MYO9B, Unconventional myosin-IXb in Homo sapiens (entries 1 to 262 of 787)

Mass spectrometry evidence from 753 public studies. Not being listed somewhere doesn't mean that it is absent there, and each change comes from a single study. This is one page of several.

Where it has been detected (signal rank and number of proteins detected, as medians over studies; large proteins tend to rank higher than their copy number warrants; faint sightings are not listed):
K029A cells | rank 120 of 6600 (1 study)
circulating osteoprogenitor cells | rank 130 of 2900 (1 study)
iPSC-derived midbrain progenitor cells | rank 210 of 6700 (1 study)
LM2 cells | rank 320 of 7400 (1 study)
pleura | rank 280 of 5500 (1 study)
TEX cells | rank 330 of 6800 (1 study)
osteosarcoma cells | rank 370 of 7100 (1 study)
THP-1 macrophages (Homo sapiens with Vaccinia virus) | rank 370 of 7200 (1 study)
osteoblasts | rank 380 of 7100 (1 study)
fibroblasts (Homo sapiens with Murine respirovirus) | rank 390 of 7300 (1 study)
JJN-3 cells | rank 420 of 8400 (1 study)
DKFZ-BT40 cells | rank 400 of 5600 (1 study)
mesangial cells | rank 450 of 6800 (1 study)
MEL202 R625G-DEG cells | rank 510 of 7900 (1 study)
NCI-H929 cells | rank 530 of 8500 (1 study)
KBM-7 cells | rank 510 of 7500 (1 study)
TIG-3 cells | rank 480 of 6700 (1 study)
giant cell tumor of bone cells | rank 520 of 7000 (1 study)
bronchial epithelial cells | rank 490 of 5500 (1 study)
NCI-H1568 cells | rank 570 of 7200 (1 study)
DKFZ-BT66 cells | rank 510 of 5700 (1 study)
soleus muscle | rank 520 of 5800 (1 study)
bronchial epithelial cells (Homo sapiens with Severe acute respiratory syndrome coronavirus 2) | rank 510 of 5400 (1 study)
bronchial epithelial cells (Homo sapiens with Severe acute respiratory syndrome-related coronavirus) | rank 520 of 5400 (1 study)
HFFF2 cells | rank 600 of 6700 (1 study)
cardiac organoids | rank 610 of 6600 (1 study)
1BR3-hTERT cells | rank 670 of 7400 (1 study)
OCI-Ly1 cells | rank 700 of 7900 (1 study)
patient-derived glioblastoma cells | rank 520 of 4100 (1 study)
embryoid bodies | rank 690 of 7200 (1 study)
iPSC-derived astrocytes (Homo sapiens with JC polyomavirus) | rank 740 of 7600 (1 study)
blood platelets | rank 530 of 3700 (2 studies, 86 to 970)
HFFF-TERT fibroblasts | rank 720 of 6900 (2 studies, 390 to 1100)
HFFF-TERT fibroblasts (Homo sapiens with Human betaherpesvirus 5) | rank 740 of 7000 (2 studies, 540 to 940)
germinal vesicle oocytes | rank 710 of 6000 (1 study)
UPMM2 cells | rank 510 of 3000 (1 study)
HFFF-TERT fibroblasts (Homo sapiens with Vaccinia virus) | rank 790 of 6900 (2 studies, 420 to 1200)
2-cell embryo | rank 740 of 6100 (1 study)
testis | rank 730 of 5700 (1 study)
urothelial cells (Homo sapiens with BK polyomavirus) | rank 840 of 7500 (1 study)
MelJuSo cells | rank 800 of 6700 (1 study)
UPMM3 cells | rank 570 of 3200 (1 study)
kidney tubular epithelial cells | rank 970 of 9200 (1 study)
urothelial cells | rank 890 of 7500 (1 study)
renal proximal tubular epithelial cells (Homo sapiens with BK polyomavirus) | rank 890 of 7500 (1 study)
renal proximal tubular epithelial cells | rank 910 of 7500 (1 study)
lentoid bodies | rank 990 of 8700 (1 study)
BT-549 cells | rank 890 of 7000 (3 studies, 640 to 2300)
HFFF-TERT fibroblasts (Homo sapiens with human cytomegalovirus) | rank 820 of 5800 (1 study)
tonsil | rank 770 of 5000 (1 study)
bone marrow-derived mesenchymal stromal cells | rank 280 of 650 (1 study)
MDA-MB-231-LM2 cells | rank 830 of 5600 (1 study)
HFFF2 cells (Homo sapiens with Human betaherpesvirus 5) | rank 930 of 6800 (1 study)
blastocyst | rank 860 of 5800 (1 study)
fibroblasts (Homo sapiens with Human betaherpesvirus 5) | rank 960 of 6900 (1 study)
embryonic stem cells | rank 1100 of 9000 (3 studies, 980 to 2600)
cervical squamous cell carcinoma cells | rank 960 of 6300 (1 study)
synovial membrane | rank 1000 of 7000 (1 study)
NALM-6 cells | rank 1100 of 8100 (1 study)
SaOS-2 cells | rank 1100 of 7000 (1 study)
metastatic pancreatic ductal adenocarcinoma tumor | rank 1100 of 7000 (1 study)
cancer-associated fibroblasts | rank 1100 of 6700 (2 studies, 440 to 1700)
peripheral blood mononuclear cells | rank 1000 of 6100 (4 studies, 500 to 2700)
monocyte-derived macrophages | rank 860 of 4300 (9 studies, middle half 710 to 1800)
iPSC-derived neuronal cells | rank 1200 of 7600 (1 study)
intermediate monocytes | rank 860 of 4100 (1 study)
cultured breast cell line | rank 1100 of 6900 (1 study)
iPSC-derived cardiac cells | rank 1100 of 6800 (1 study)
thyroid | rank 600 of 1900 (1 study)
macrophages | rank 840 of 3600 (2 studies, 390 to 1300)
spleen | rank 790 of 3200 (1 study)
heart left ventricle | rank 1000 of 5500 (3 studies, 870 to 4100)
A-498 cells | rank 1200 of 7400 (1 study)
T-ALL cells | rank 1300 of 7500 (1 study)
fibroblasts (Homo sapiens with human cytomegalovirus) | rank 1200 of 6600 (1 study)
1321N1 cells | rank 1500 of 11000 (1 study)
tumor | rank 1200 of 6200 (1 study)
D283 Med cells | rank 1400 of 9600 (1 study)
CD34+ hematopoietic stem/progenitor cells | rank 1200 of 7000 (1 study)
left atrium | rank 1100 of 5300 (1 study)
GSC456 glioblastoma stem cells | rank 1200 of 7000 (1 study)
iPSC-derived macrophages | rank 1000 of 4500 (4 studies, 560 to 1200)
ovarian clear cell carcinoma cells | rank 1200 of 6100 (1 study)
COR-L24 cells | rank 1400 of 8500 (1 study)
T2 cells | rank 1100 of 4700 (1 study)
CHME3 cells | rank 960 of 3800 (1 study)
hTERT RPE-1 cells | rank 1400 of 7800 (2 studies, 730 to 2100)
LP-1 cells | rank 1400 of 8100 (1 study)
pancreatic tumor | rank 1400 of 8200 (2 studies, 1400 to 1500)
SK-MEL-28 cells | rank 1300 of 7000 (2 studies, 790 to 1900)
bone marrow mesenchymal stem cells | rank 1200 of 5500 (2 studies, 360 to 2000)
mesenchymal stem cells | rank 1300 of 6300 (3 studies, 270 to 2200)
valve interstitial cells | rank 1400 of 7600 (1 study)
OPM-2 cells | rank 1500 of 8100 (1 study)
VL-17A cells | rank 1300 of 6100 (1 study)
neutrophils | rank 910 of 3100 (4 studies, 580 to 1700)
U1 cells (Homo sapiens with Human immunodeficiency virus 1) | rank 1300 of 6400 (1 study)
monocytes (Homo sapiens with Zika virus) | rank 890 of 2800 (1 study)
WM239A cells | rank 1400 of 7200 (1 study)
RC-K8 cells | rank 1500 of 7800 (1 study)
skeletal muscle myotubes | rank 980 of 3300 (1 study)
OCI-AML3 cells | rank 1200 of 5200 (2 studies, 110 to 2400)
KG-1a cells | rank 1300 of 6000 (1 study)
UPMD2 cells | rank 980 of 3200 (1 study)
MDA-MB-468 cells | rank 1400 of 6200 (4 studies, 860 to 1700)
blood serum | rank 650 of 1300 (1 study)
OVCAR-8 cells | rank 1400 of 6300 (2 studies, 1100 to 1800)
H4 cells | rank 1300 of 5100 (1 study)
iPSC-derived cardioids | rank 1200 of 4600 (1 study)
SEM cells | rank 1700 of 8100 (1 study)
MOLT-4 cells | rank 1400 of 5600 (2 studies, 1300 to 1500)
coronary artery smooth muscle cells | rank 1100 of 3600 (2 studies, 54 to 2200)
SNU-C5 cells (Homo sapiens with Escherichia coli) | rank 1800 of 9100 (1 study)
LX-2 cells | rank 1600 of 7300 (2 studies, 780 to 2400)
dermal microvascular endothelial cells | rank 1500 of 6700 (2 studies, 260 to 2800)
iPSC-derived retinal pigment epithelium | rank 1600 of 7600 (1 study)
CD4+CCR6+ T cells | rank 1300 of 5000 (1 study)
lymph node | rank 840 of 2000 (1 study)
foreskin fibroblasts | rank 1000 of 3000 (3 studies, 220 to 1900)
brain microvascular endothelial cells | rank 1300 of 4900 (5 studies, 1000 to 2200)
ReN-derived astrocytes | rank 920 of 2300 (1 study)
iPSC-derived microglia | rank 1300 of 4800 (4 studies, 260 to 1500)
LS180 cells | rank 2000 of 11000 (1 study)
BT40 cells | rank 1300 of 4600 (1 study)
luminal progenitor cells | rank 1500 of 5800 (1 study)
GAMG cells | rank 1700 of 7000 (2 studies, 1400 to 2000)
T47D cells | rank 1600 of 6200 (2 studies, 1200 to 2000)
bronchoalveolar lavage fluid | rank 1400 of 4600 (1 study)
monocyte-derived mature dendritic cells (Homo sapiens with Human alphaherpesvirus 2) | rank 1200 of 3900 (1 study)
SW1990 cells | rank 1700 of 7000 (1 study)
LGG275 astrocytoma cells | rank 1500 of 5300 (1 study)
cancer cell lines | rank 1700 of 6900 (2 studies, 1100 to 2300)
SNU-C5 cells | rank 1800 of 8000 (1 study)
UT-7 cells | rank 1600 of 5900 (1 study)
iPSC-derived neural cells | rank 1900 of 8300 (1 study)
BJ-5ta cells | rank 1700 of 6400 (1 study)
blood neutrophils | rank 1300 of 3800 (9 studies, middle half 680 to 1400)
ARPE-19 cells | rank 1700 of 6600 (2 studies, 690 to 2700)
HCCLM3 cells | rank 1600 of 5800 (1 study)
THP-1 macrophages | rank 1500 of 4800 (9 studies, middle half 460 to 1900)
SCC13 cells | rank 1400 of 4400 (1 study)
endothelial cells | rank 1400 of 4300 (1 study)
Hs 578T cells | rank 1600 of 5600 (2 studies, 1300 to 1900)
iPSC-derived endothelial cells | rank 1800 of 6700 (1 study)
glioblastoma cells | rank 1700 of 6400 (5 studies, 1100 to 3000)
vertebra bone marrow | rank 1600 of 5400 (1 study)
monocyte-derived mature dendritic cells (Homo sapiens with Human alphaherpesvirus 1) | rank 1400 of 3900 (1 study)
MNT-1 cells | rank 1700 of 5800 (2 studies, 1300 to 2000)
Huh7 cells (Homo sapiens with MERS coronavirus) | rank 1800 of 6900 (1 study)
skeletal muscle fibers | rank 930 of 1800 (3 studies, 750 to 1900)
MUTZ-3 cells | rank 1400 of 4200 (1 study)
exocrine pancreas parenchyma | rank 1700 of 5900 (1 study)
CD4+ T cells | rank 1600 of 5300 (2 studies, 1300 to 1900)
mature monocyte-derived dendritic cells (Homo sapiens with human herpesvirus 2) | rank 1400 of 3800 (1 study)
mature monocyte-derived dendritic cells | rank 1400 of 3800 (1 study)
monocyte-derived mature dendritic cells | rank 1400 of 3900 (1 study)
SK-BR-3 cells | rank 1700 of 5700 (2 studies, 830 to 2600)
colorectal tumor | rank 2000 of 8000 (2 studies, 1200 to 2900)
HL-60 cells | rank 1700 of 5700 (3 studies, 1100 to 2400)
QH cells | rank 1400 of 3500 (1 study)
hepatic stellate cells | rank 1800 of 6400 (1 study)
Ewing sarcoma cells | rank 2000 of 7300 (1 study)
low-grade serous ovarian cancer cells | rank 1300 of 3400 (1 study)
RS4;11 cells | rank 1800 of 5800 (1 study)
pancreatic neuroendocrine neoplasm | rank 1900 of 7000 (1 study)
monocytes | rank 1300 of 3000 (3 studies, 1000 to 1300)
HMC3 cells | rank 2100 of 8200 (1 study)
U-87 MG cells | rank 1700 of 5200 (4 studies, 1300 to 2900)
U937 cells | rank 1800 of 5800 (5 studies, 1000 to 2300)
EOL-1 cells | rank 1800 of 5900 (1 study)
RKO cells | rank 1800 of 5900 (7 studies, 970 to 2600)
mature monocyte-derived dendritic cells (Homo sapiens with human herpesvirus 1) | rank 1500 of 3800 (1 study)
SCaBER cells | rank 1800 of 5400 (1 study)
breast tumor | rank 1800 of 5800 (2 studies, 1600 to 2000)
Ishikawa cells | rank 2000 of 6800 (1 study)
SUM159PT cells | rank 1900 of 6000 (4 studies, 710 to 3500)
iPSC-derived myoblasts | rank 1800 of 5700 (1 study)
dermal lymphatic endothelial cells | rank 1700 of 4600 (1 study)
KM12L4a cells | rank 1800 of 5600 (1 study)
bladder cancer cell lines | rank 1700 of 4900 (1 study)
monocyte-derived dendritic cells | rank 1100 of 2100 (1 study)
sputum | rank 1300 of 2600 (1 study)
placenta barrier model | rank 2100 of 7000 (1 study)
naive T cells | rank 1800 of 5400 (1 study)
A673 cells | rank 1900 of 5900 (2 studies, 1700 to 2100)
coronary artery endothelial cells | rank 1700 of 4800 (1 study)
RCC4 cells | rank 2000 of 6300 (1 study)
organotypic epidermis | rank 2000 of 6700 (1 study)
CD8+ T cells | rank 1300 of 2600 (1 study)
H460 cells | rank 2000 of 6500 (1 study)
platelets | rank 1500 of 3500 (4 studies, 770 to 2200)
NB4 cells | rank 1800 of 4900 (2 studies, 1400 to 2100)
BT-20 cells | rank 2000 of 6000 (2 studies, 1400 to 2500)
HLE-B3 cells | rank 1700 of 4600 (1 study)
SK-MEL-2 cells | rank 2100 of 6600 (1 study)
induced neurons | rank 2300 of 7800 (2 studies, 1500 to 3000)
pelvis bone marrow | rank 1900 of 5500 (1 study)
AML cells | rank 2000 of 6000 (3 studies, 560 to 4300)
pancreatic stroma | rank 1900 of 5300 (1 study)
articular chondrocytes | rank 2200 of 7200 (1 study)
lymphoma cell lines | rank 2500 of 9100 (1 study)
hCMEC/D3 cells | rank 1900 of 5500 (2 studies, 1300 to 2500)
Calu-3 cells (Homo sapiens with Severe acute respiratory syndrome coronavirus 2) | rank 2200 of 7400 (3 studies, 2100 to 4500)
liver sinusoidal endothelial cells | rank 2100 of 6800 (1 study)
CD3+ T cells | rank 1400 of 3100 (1 study)
T cells | rank 1800 of 4800 (4 studies, 1200 to 2800)
HFF-1 cells (Homo sapiens with Human betaherpesvirus 5) | rank 1900 of 5100 (1 study)
iPSC-derived astrocytes | rank 2200 of 6800 (4 studies, 2000 to 2800)
OCI-AML5 cells | rank 2000 of 5900 (1 study)
Kasumi-1 cells | rank 1800 of 4500 (3 studies, 910 to 1900)
LPS141 cells | rank 2200 of 6600 (1 study)
HMy2.C1R cells | rank 2300 of 7700 (1 study)
white matter | rank 2200 of 6900 (1 study)
ERα-CALUX cells | rank 1800 of 4700 (1 study)
bone marrow stromal stem cells | rank 1600 of 3700 (1 study)
AGS cells | rank 1900 of 5300 (3 studies, 1800 to 4600)
Mono-Mac-6 cells | rank 2100 of 6000 (1 study)
SKOV3-IP1 cells | rank 2100 of 6300 (1 study)
Ewing sarcoma xenograft tumors (Homo sapiens with Mus musculus) | rank 2000 of 5600 (1 study)
memory T cells | rank 2000 of 5500 (1 study)
microglia | rank 2300 of 7200 (1 study)
LNCaP AI cells | rank 2200 of 6700 (1 study)
SW620 cells | rank 2200 of 6800 (3 studies, 2000 to 4100)
synovial fibroblasts | rank 2100 of 6000 (1 study)
HUVEC-CS cells | rank 2100 of 5900 (1 study)
ML-2 cells | rank 2100 of 5800 (1 study)
midbrain organoids | rank 2200 of 6300 (1 study)
pelvis | rank 2000 of 5400 (1 study)
PL-21 cells | rank 2100 of 5700 (1 study)
skin fibroblasts | rank 1700 of 3900 (8 studies, middle half 1500 to 2400)
ME-1 cells | rank 2100 of 5800 (1 study)
vertebra | rank 2100 of 5700 (1 study)
MM6 cells | rank 2100 of 5900 (1 study)
MDA-MB-231 cells | rank 2100 of 5900 (17 studies, middle half 1100 to 3000)
pericytes | rank 2200 of 6500 (1 study)
HEL92.1.7 cells | rank 2100 of 5800 (1 study)
A549-hACE2 cells | rank 2300 of 6700 (1 study)
A549-hACE2 cells (Homo sapiens with Severe acute respiratory syndrome coronavirus 2) | rank 2300 of 6700 (1 study)
Tig120 fibroblasts | rank 1700 of 3500 (1 study)
ACH-3P cells | rank 1400 of 2600 (1 study)
astrocytes (Homo sapiens with Severe acute respiratory syndrome coronavirus 2) | rank 2100 of 5600 (1 study)
HUVEC | rank 2300 of 6500 (5 studies, 1600 to 3700)
GP2d cells | rank 2200 of 6200 (1 study)
dermal fibroblasts | rank 2100 of 5700 (8 studies, middle half 1500 to 2700)
enteroids | rank 2300 of 6300 (1 study)
dental pulp stem cells | rank 1900 of 4400 (1 study)
blood | rank 1700 of 3400 (1 study)
cultured adipocytes | rank 2200 of 6000 (1 study)
carotid atherosclerotic plaque | rank 1900 of 4400 (1 study)
SET-2 cells | rank 2200 of 5900 (1 study)
cultured cancer cells | rank 2600 of 8300 (1 study)
cholangiocytes | rank 2500 of 7500 (1 study)
induced regulatory T cells | rank 1700 of 3500 (1 study)
HFF-1 cells | rank 2100 of 5400 (3 studies, 1800 to 4000)
lung microvascular endothelial cells | rank 2000 of 4600 (1 study)
HaCaT cells | rank 2700 of 8400 (3 studies, 2400 to 4600)
NLF cells | rank 1800 of 3600 (1 study)
meibomian gland carcinoma cells | rank 1800 of 3800 (1 study)
LS1034 cells | rank 2600 of 7900 (1 study)
proximal tubular epithelial cells | rank 2400 of 6400 (1 study)
SNU-423 cells | rank 2400 of 6600 (1 study)
iPSC-derived neurons | rank 2400 of 6300 (2 studies, 1000 to 3700)